# Chlorocebus sabaeus PPCS – Phosphopantothenoylcysteine synthetase [A0A0D9S7L0]

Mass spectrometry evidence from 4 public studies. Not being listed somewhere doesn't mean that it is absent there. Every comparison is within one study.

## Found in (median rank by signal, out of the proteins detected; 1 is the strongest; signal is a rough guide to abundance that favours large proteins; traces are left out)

  Vero E6 cells (Chlorocebus sabaeus with Severe acute respiratory syndrome coronavirus 2) — rank 1600 of 5300 (2 studies, 930 to 2200)
  Vero E6 cells — rank 1600 of 5100 (2 studies, 1000 to 2100)
  COS-7 cells — rank 3300 of 7900 (1 study)